Title: TG 17:0_18:2_20:5

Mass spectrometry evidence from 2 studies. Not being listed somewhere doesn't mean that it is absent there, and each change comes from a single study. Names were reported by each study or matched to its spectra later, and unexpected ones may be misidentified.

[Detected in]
• bone (Homo sapiens) — 1 study
• adrenal gland (Mus musculus) — 1 study
• liver (Mus musculus) — 1 study
• small intestine (Mus musculus) — 1 study

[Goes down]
• Fads2 knockout vs wild type — liver of 8-10 week old male C57BL/6J mice — 1.5-fold (n=3)